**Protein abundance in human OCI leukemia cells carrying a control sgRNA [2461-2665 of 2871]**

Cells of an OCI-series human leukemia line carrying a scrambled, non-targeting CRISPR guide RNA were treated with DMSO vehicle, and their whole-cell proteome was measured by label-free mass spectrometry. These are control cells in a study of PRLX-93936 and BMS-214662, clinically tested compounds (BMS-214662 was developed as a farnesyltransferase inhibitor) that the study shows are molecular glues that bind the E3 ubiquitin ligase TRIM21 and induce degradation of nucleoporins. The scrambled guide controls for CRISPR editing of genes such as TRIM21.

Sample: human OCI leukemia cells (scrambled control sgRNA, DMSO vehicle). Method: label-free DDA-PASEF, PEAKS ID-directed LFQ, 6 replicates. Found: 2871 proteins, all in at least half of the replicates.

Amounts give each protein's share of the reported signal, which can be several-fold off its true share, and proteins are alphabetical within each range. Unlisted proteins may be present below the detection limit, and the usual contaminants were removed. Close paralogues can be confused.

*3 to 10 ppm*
Iron-sulfur clusters transporter ABCB7, mitochondrial (ABCB7); ATP-binding cassette sub-family D member 1 (ABCD1); ATP-binding cassette sub-family D member 3 (ABCD3); Fatty acid CoA ligase Acsl3 (ACSL3); Activity-dependent neuroprotector homeobox protein (ADNP); A-kinase anchor protein 17A (AKAP17A); Ankyrin repeat domain-containing protein 10 (ANKRD10); AP-3 complex subunit mu-1 (AP3M1); Arf-GAP with Rho-GAP domain, ANK repeat and PH domain-containing protein 1 (ARAP1); ADP-ribosylation factor 4 (ARF4); ADP-ribosylation factor GTPase-activating protein 3 (ARFGAP3); ADP-ribosylation factor-related protein 1 (ARFRP1); Rho GTPase-activating protein 25 (ARHGAP25); AT-rich interactive domain-containing protein 2 (ARID2); ADP-ribosylation factor-like protein 8A (ARL8A); Activating signal cointegrator 1 complex subunit 2 (ASCC2); Argininosuccinate lyase (ASL); Transcriptional regulator ATRX (ATRX); Ataxin-2 (ATXN2); Late secretory pathway protein AVL9 homolog (AVL9); BAG family molecular chaperone regulator 4 (BAG4); Protein bicaudal D homolog 2 (BICD2); Bromodomain-containing protein 8 (BRD8); BSD domain-containing protein 1 (BSDC1); Uncharacterized protein C19orf47 (C19orf47); Calcium/calmodulin-dependent protein kinase type II subunit gamma (CAMK2G).
Calpain-2 catalytic subunit (CAPN2); Caspase-3 (CASP3); Coiled-coil domain-containing protein 22 (CCDC22); Cell division cycle-associated protein 2 (CDCA2); Centromere protein V (CENPV); Centrosomal protein of 55 kDa (CEP55); Centrosomal protein of 85 kDa (CEP85); Protein Churchill (CHURC1); Cip1-interacting zinc finger protein (CIZ1); CAP-Gly domain-containing linker protein 1 (CLIP1); Mitochondrial disaggregase (CLPB); COX assembly mitochondrial protein 2 homolog (CMC2); COMM domain-containing protein 4 (COMMD4); COP9 signalosome complex subunit 7b (COPS7B); Atypical kinase COQ8A, mitochondrial (COQ8A); Cysteine-rich PDZ-binding protein (CRIPT); Casein kinase I isoform delta (CSNK1D); Cathepsin B (CTSB); CUE domain-containing protein 2 (CUEDC2); Pre-mRNA-splicing factor CWC25 homolog (CWC25); Spliceosome-associated protein CWC27 homolog (CWC27); Dystroglycan 1 (DAG1); DCN1-like protein 1 (DCUN1D1); DCN1-like protein 5 (DCUN1D5); Probable ATP-dependent RNA helicase DDX49 (DDX49); Delta(24)-sterol reductase (DHCR24).
Dihydroorotate dehydrogenase (quinone), mitochondrial (DHODH); Deoxyhypusine synthase (DHPS); Disks large-associated protein 4 (DLGAP4); DnaJ homolog subfamily B member 6 (DNAJB6); Dedicator of cytokinesis protein 2 (DOCK2); Docking protein 1 (DOK1); Zinc finger protein ubi-d4 (DPF2); Protein enabled homolog (ENAH); General transcription and DNA repair factor IIH helicase/translocase subunit XPB (ERCC3); Electron transfer flavoprotein-ubiquinone oxidoreductase, mitochondrial (ETFDH); Exocyst complex component 4 (EXOC4); Histone-lysine N-methyltransferase EZH1 (EZH1); rRNA-processing protein FCF1 homolog (FCF1); FYVE, RhoGEF and PH domain-containing protein 3 (FGD3); Filamin-C (FLNC); Protein FRG1 (FRG1); GTPase-activating protein and VPS9 domain-containing protein 1 (GAPVD1); Gem-associated protein 5 (GEMIN5); Glycerol kinase (GK); Glycerol kinase 3 (GK3); Golgin subfamily A member 8R (GOLGA8R); Genetic suppressor element 1 (GSE1); General transcription factor 3C polypeptide 5 (GTF3C5); Hydroxyacylglutathione hydrolase, mitochondrial (HAGH); Histone deacetylase 2 (HDAC2); Lymphoid-specific helicase (HELLS).
Protein HEXIM1 (HEXIM1); Hyaluronan mediated motility receptor (HMMR); Heat shock 70 kDa protein 13 (HSPA13); Heat shock 70 kDa protein 4L (HSPA4L); Interferon-induced helicase C domain-containing protein 1 (IFIH1); Inhibitor of nuclear factor kappa-B kinase-interacting protein (IKBIP); Inositol monophosphatase 1 (IMPA1); Inositol hexakisphosphate kinase 1 (IP6K1); Isovaleryl-CoA dehydrogenase, mitochondrial (IVD); Kinesin-like protein KIF14 (KIF14); Kinesin-like protein KIF20B (KIF20B); Lysine-rich nucleolar protein 1 (KNOP1); GTPase KRas (KRAS); Ragulator complex protein LAMTOR4 (LAMTOR4); La-related protein 4B (LARP4B); Leupaxin (LPXN); Leucine-rich repeat and calponin homology domain-containing protein 4 (LRCH4); Protein LSM14 homolog B (LSM14B); U6 snRNA-associated Sm-like protein LSm6 (LSM6); LYR motif-containing protein 4 (LYRM4); E3 ubiquitin-protein transferase MAEA (MAEA); Serine/threonine-protein kinase MARK2 (MARK2); Myc-associated zinc finger protein (MAZ); rRNA N(6)-adenosine-methyltransferase METTL5 (METTL5); Mitofusin-2 (MFN2); Protein AF-17 (MLLT6).
Mitochondrial pyruvate carrier 1 (MPC1); Large ribosomal subunit protein bL20m (MRPL20); Large ribosomal subunit protein bL9m (MRPL9); Small ribosomal subunit protein uS11m (MRPS11); Multivesicular body subunit 12B (MVB12B); Myosin light chain 6B (MYL6B); Arylamine N-acetyltransferase 1 (NAT1); Nibrin (NBN); NADH dehydrogenase [ubiquinone] 1 beta subcomplex subunit 3 (NDUFB3); NF-X1-type zinc finger protein NFXL1 (NFXL1); Protein Niban 1 (NIBAN1); Nucleolar protein 11 (NOL11); Nucleolar protein 16 (NOP16); Histone-lysine N-methyltransferase NSD3 (NSD3); Nuclear pore complex protein Nup133 (NUP133); Outer dense fiber protein 2 (ODF2); Origin recognition complex subunit 1 (ORC1); Serine/threonine-protein kinase PAK 4 (PAK4); 4'-phosphopantetheine phosphatase (PANK4); Poly(A) polymerase alpha (PAPOLA); Protein PAT1 homolog 1 (PATL1); Protein polybromo-1 (PBRM1); Programmed cell death protein 4 (PDCD4); [Pyruvate dehydrogenase (acetyl-transferring)] kinase isozyme 3, mitochondrial (PDK3); Platelet endothelial cell adhesion molecule (PECAM1); Phosphatidylinositol 4,5-bisphosphate 3-kinase catalytic subunit delta isoform (PIK3CD).
Phosphatidylinositol 5-phosphate 4-kinase type-2 gamma (PIP4K2C); Procollagen-lysine,2-oxoglutarate 5-dioxygenase 1 (PLOD1); Plastin-1 (PLS1); DNA polymerase delta subunit 2 (POLD2); DNA-directed RNA polymerase II subunit RPB11-b2 (POLR2J3); DNA-directed RNA polymerases I, II, and III subunit RPABC4 (POLR2K); Serum paraoxonase/arylesterase 2 (PON2); Serine/threonine-protein phosphatase 4 regulatory subunit 1 (PPP4R1); Pre-mRNA-splicing factor 38A (PRPF38A); Protein-tyrosine kinase 2-beta (PTK2B); Tyrosine-protein phosphatase non-receptor type 23 (PTPN23); Pumilio homolog 1 (PUM1); Dihydropteridine reductase (QDPR); Ras-related protein Rab-35 (RAB35); Ras-related protein Rab-5B (RAB5B); Rab GTPase-binding effector protein 1 (RABEP1); Rab5 GDP/GTP exchange factor (RABGEF1); Rab-like protein 3 (RABL3); Ras association domain-containing protein 2 (RASSF2); Ribonucleoprotein PTB-binding 1 (RAVER1); REST corepressor 1 (RCOR1); Mitochondrial Rho GTPase 1 (RHOT1); Mitochondrial Rho GTPase 2 (RHOT2); Ribonuclease H2 subunit B (RNASEH2B); E3 ubiquitin-protein ligase RNF113A (RNF113A); Ribose-5-phosphate isomerase (RPIA).
Ribonuclease P protein subunit p40 (RPP40); Ras-related GTP-binding protein C (RRAGC); Lysine-specific demethylase 9 (RSBN1); Protein S100-A8 (S100A8); Protein SCO1 homolog, mitochondrial (SCO1); Retinoid-inducible serine carboxypeptidase (SCPEP1); Secernin-3 (SCRN3); Stromal cell-derived factor 2 (SDF2); SEC23-interacting protein (SEC23IP); Protein transport protein Sec24C (SEC24C); Neuronal-specific septin-3 (SEPTIN3); Histone-lysine N-methyltransferase SETD2 (SETD2); Mitochondrial dicarboxylate carrier (SLC25A10); Sarcolemmal membrane-associated protein (SLMAP); Structural maintenance of chromosomes protein 5 (SMC5); Structural maintenance of chromosomes protein 6 (SMC6); Serine/threonine-protein kinase SMG1 (SMG1); Histone-lysine N-methyltransferase SMYD3 (SMYD3); Spermatogenesis-associated serine-rich protein 2 (SPATS2); Single-stranded DNA-binding protein 3 (SSBP3); Single-stranded DNA-binding protein 4 (SSBP4); Microtubule nucleation factor SSNA1 (SSNA1); RNA polymerase II subunit A C-terminal domain phosphatase SSU72 (SSU72); Syntaxin-binding protein 1 (STXBP1); SURP and G-patch domain-containing protein 1 (SUGP1); Surfeit locus protein 6 (SURF6).
TBC1 domain family member 4 (TBC1D4); Tyrosyl-DNA phosphodiesterase 2 (TDP2); Dimethyladenosine transferase 2, mitochondrial (TFB2M); Acyl-coenzyme A thioesterase THEM4 (THEM4); Tight junction-associated protein 1 (TJAP1); Tight junction protein 2 (TJP2); Talin-2 (TLN2); DNA topoisomerase 2-binding protein 1 (TOPBP1); Tetratricopeptide repeat protein 9C (TTC9C); Dual specificity protein kinase TTK (TTK); Tubulin--tyrosine ligase-like protein 12 (TTLL12); UBX domain-containing protein 7 (UBXN7); BRCA1-A complex subunit RAP80 (UIMC1); Unconventional prefoldin RPB5 interactor 1 (URI1); Probable U3 small nucleolar RNA-associated protein 11 (UTP11); Vacuolar protein sorting-associated protein 16 homolog (VPS16); WD repeat-containing protein 37 (WDR37); WD repeat-containing protein 48 (WDR48); Pre-mRNA-splicing factor SYF1 (XAB2); Zinc finger CCCH domain-containing protein 7B (ZC3H7B); Zinc finger CCHC domain-containing protein 8 (ZCCHC8); Zinc finger protein 217 (ZNF217); Zinc finger protein 609 (ZNF609).